PHO91 – Low-affinity phosphate transporter PHO91 in Saccharomyces cerevisiae [P27514]

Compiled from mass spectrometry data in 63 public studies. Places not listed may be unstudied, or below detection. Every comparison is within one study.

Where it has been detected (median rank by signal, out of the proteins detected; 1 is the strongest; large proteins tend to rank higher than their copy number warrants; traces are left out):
* cultured cells — #1500 of 3600 (52 studies, middle half 1200 to 1800)

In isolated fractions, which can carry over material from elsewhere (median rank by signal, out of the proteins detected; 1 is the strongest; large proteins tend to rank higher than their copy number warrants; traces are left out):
* cultured cells, vacuolar membrane — #40 of 2600 (1 study)
* cultured cells, vacuoles — #170 of 1600 (4 studies, 25 to 220)
* cultured cells, 6,000 g pellet — #400 of 4000 (1 study)
* cultured cells, carbonate-washed membranes — #550 of 2900 (1 study)
* cultured cells, 12,000 g pellet — #670 of 3600 (1 study)
* cultured cells, 3,000 g pellet — #760 of 3900 (1 study)
* cultured cells, insoluble fraction — #700 of 3000 (2 studies, 630 to 780)
* cultured cells, chromatin — #870 of 4000 (1 study)
* cultured cells, 1,000 g pellet — #1000 of 3900 (1 study)
* cultured cells, mitochondria — #970 of 3500 (2 studies, 740 to 1200)

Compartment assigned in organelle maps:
* vacuole — yeast cells

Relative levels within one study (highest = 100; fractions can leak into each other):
* fractions of cultured cells: carbonate-washed membranes 100, ER membranes, Rtn1 immunoisolation 82, crude membranes 50, whole 21
* fractions of cultured cells: 6,000 g pellet 100, 3,000 g pellet 49, 12,000 g pellet 41, 1,000 g pellet 32, down to 78,000 g pellet 1

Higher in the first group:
* Saccharomyces cerevisiae chemostat cultures at dilution rate 0.2 per hour | nitrogen limitation (C/N 30) vs carbon limitation | 1.6× (n=2)
* Saccharomyces cerevisiae chemostat cultures at dilution rate 0.2 per hour | nitrogen limitation (C/N 50) vs carbon limitation | 1.6× (n=2)
* Saccharomyces cerevisiae BY4741 yeast cells | spe1 deletion vs wild type, both under 6 h nitrogen starvation | 1.7× (n=4)

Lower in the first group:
* Saccharomyces cerevisiae cells grown in synthetic complete glucose medium | ups1Δ vs wild type | 2× (n=4)
* clarified lysate of Saccharomyces cerevisiae BY4742 cells from log-phase culture | desiccated and rehydrated soluble fraction vs total lysate | 12× (n=3)

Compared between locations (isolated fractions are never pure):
* Saccharomyces cerevisiae cells expressing Elo3 bait grown in SCD complete medium | Elo3-isolated ER membranes vs whole cell lysate | 19× higher (n=3)
* Saccharomyces cerevisiae cells expressing Rtn1 bait grown in SCD complete medium | Rtn1-isolated ER membranes vs whole cell lysate | 14× higher (n=3)

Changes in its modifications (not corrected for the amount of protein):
* S295 phosphorylation (P27514): Saccharomyces cerevisiae cells grown in SD medium | 8 days of starvation vs exponential growth, both untreated | 6.1× lower (n=3)
* S295 phosphorylation (P27514): Saccharomyces cerevisiae BY4741 cells | starvation vs exponential growth | 5.7× lower (n=2)
* S311 phosphorylation (P27514): Saccharomyces cerevisiae BY4741 cells | starvation vs exponential growth | 1.7× lower (n=2)
* S312 phosphorylation (P27514): Saccharomyces cerevisiae BY4741 cells | starvation vs exponential growth | 4.1× lower (n=2)